## Versican core protein (Vcan), Rattus norvegicus

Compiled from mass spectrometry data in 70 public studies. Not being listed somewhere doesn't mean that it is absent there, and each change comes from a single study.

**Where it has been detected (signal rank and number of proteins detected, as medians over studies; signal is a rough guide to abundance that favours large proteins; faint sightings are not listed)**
- primitive heart tube; no. 190 of 7100 (1 study)
- tendon; no. 45 of 220 (1 study)
- biotube graft; no. 160 of 1600 (1 study)
- trigeminal ganglion; no. 380 of 4800 (1 study)
- atrial cardiomyocytes; no. 500 of 4400 (1 study)
- visual cortex; no. 340 of 1900 (1 study)
- nucleus accumbens; no. 640 of 5900 (2 studies, 410 to 870)
- lateral septum; no. 520 of 3800 (1 study)
- cerebellar white matter; no. 590 of 4900 (1 study)
- hippocampus; no. 560 of 4200 (10 studies, middle half 430 to 690)
- spinal cord; no. 690 of 5500 (4 studies, 430 to 2400)
- medial prefrontal cortex; no. 620 of 4500 (1 study)
- neocortex; no. 540 of 3300 (1 study)
- frontal cortex; no. 740 of 5800 (2 studies, 700 to 780)
- medial amygdala; no. 680 of 4500 (1 study)
- bone marrow mesenchymal stromal cells; no. 1000 of 7300 (1 study)
- brain; no. 680 of 3200 (9 studies, middle half 580 to 960)
- heart primordium; no. 1000 of 7200 (1 study)
- ovary; no. 660 of 2400 (1 study)
- spinal dorsal horn; no. 580 of 1700 (1 study)
- cortical neurons; no. 1100 of 4700 (1 study)
- cerebrospinal fluid; no. 460 of 730 (2 studies, 320 to 590)
- skeletal muscle; no. 890 of 2600 (2 studies, 660 to 1100)
- cerebral cortex; no. 1100 of 3900 (1 study)
- cerebellum molecular layer; no. 1300 of 5100 (1 study)
- C6 cells; no. 740 of 1300 (1 study)
- right atrium; no. 1600 of 5700 (1 study)
- heart; no. 1500 of 4300 (8 studies, middle half 1000 to 2200)
- left atrium; no. 1800 of 5600 (1 study)
- cardiomyocytes; no. 1900 of 4700 (2 studies, 1300 to 2500)
- kidney; no. 2100 of 5400 (2 studies, 1000 to 3200)
- heart ventricle; no. 1400 of 2100 (1 study)
- lung; no. 2700 of 7600 (2 studies, 1700 to 3600)
- heart left ventricle; no. 2000 of 3600 (2 studies, 2000 to 2100)
- right ventricle; no. 2400 of 5300 (1 study)
- left ventricle; no. 2900 of 5400 (1 study)
- neurointermediate lobe of pituitary; no. 4500 of 7400 (2 studies, 4400 to 4700)

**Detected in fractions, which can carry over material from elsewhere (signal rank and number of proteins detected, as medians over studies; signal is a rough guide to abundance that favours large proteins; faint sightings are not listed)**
- C6 cells, extracellular vesicles; no. 4 of 140 (1 study)
- C6 cells, culture medium; no. 67 of 630 (1 study)
- prefrontal cortex, non-synaptic mitochondria; no. 150 of 960 (1 study)
- striatum, membranes; no. 390 of 2400 (1 study)
- frontal cortex, synaptosomes; no. 810 of 6700 (1 study)
- hippocampus, synaptoneurosomes; no. 730 of 3800 (1 study)
- L6 myoblasts, membranes; no. 1200 of 6200 (1 study)

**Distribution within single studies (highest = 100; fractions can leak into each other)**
- right atrium 100, left atrium 81, right ventricle 34, left ventricle 22
- brain 100, heart 86, skeletal muscle 55, kidney 45, down to lung 5
- skeletal muscle 100, lung 60
- microvascular fragment spheroids 100, tumor cell spheroids 51, angiotumoroids 8

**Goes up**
- hippocampus of adult rats | pharmacoresistant epilepsy vs naive control | 1.5× (n=3)
- neonatal rat ventricular myocytes in culture | Tbx18 transduction vs GFP transduction | 1.5× (n=5)
- primary cells from DMBA-induced mammary tumours of female Wistar rats, expanded in culture | 3D spheroid culture vs 2D monolayer culture | 12× (n=5)
- spinal cord of adult Sprague-Dawley rats | cryoapplication spinal cord injury site vs intact (15 h) | 1.6× (n=2)

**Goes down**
- angiotumoroids of primary rat breast tumor cells co-cultured with adipose-derived microvascular fragments in low-attachment culture vs spheroids of primary rat breast tumor cells grown in low-attachment culture | angiotumoroid (tumor cells plus microvascular fragments) vs tumor cell spheroid | 5.7× (n=4)
- angiotumoroids of primary rat breast tumor cells co-cultured with adipose-derived microvascular fragments in low-attachment culture vs spheroids of rat adipose-derived microvascular fragments grown in low-attachment culture | angiotumoroid (tumor cells plus microvascular fragments) vs microvascular fragment spheroid | 10× (n=4)
- membrane-enriched fraction of rat L6 myoblast cell line differentiated into myotubes | 3 days of differentiation vs undifferentiated myoblasts | 1.4× (n=3)
- membrane-enriched fraction of rat L6 myoblast cell line differentiated into myotubes | 7-day myotubes vs undifferentiated myoblasts | 1.6× (n=3)

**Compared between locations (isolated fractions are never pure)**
- Rattus norvegicus brain | synaptic vesicle fraction vs synaptosome fraction | 8.8× higher (n=3)
- Rattus norvegicus | brain vs liver | quantified only in brain (n=3)
- femoral bone tissue of rats | defect callus with scaffold vs contralateral bone, diabetic rats, 21 days | 1.4× higher (n=4)
- Rattus norvegicus | kidney vs lung | 8.5× higher (n=8, technical repeats)
- heart tissue of rats | left atrium vs left ventricle | 3.2× higher (n=3)
- Rattus norvegicus | liver vs brain | quantified only in brain (n=8, technical repeats)
- heart tissue of rats | right atrium vs right ventricle | 2.4× higher (n=3)